Felis catus LETM1 (Mitochondrial proton/calcium exchanger protein)

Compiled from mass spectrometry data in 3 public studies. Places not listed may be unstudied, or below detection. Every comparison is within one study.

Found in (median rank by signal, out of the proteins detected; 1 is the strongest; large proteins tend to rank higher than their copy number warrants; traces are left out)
• renal cortex; rank 490 of 2600 (1 study)
• renal medulla; rank 510 of 2400 (1 study)
• oocytes; rank 610 of 3200 (1 study)
• heart; rank 330 of 530 (1 study)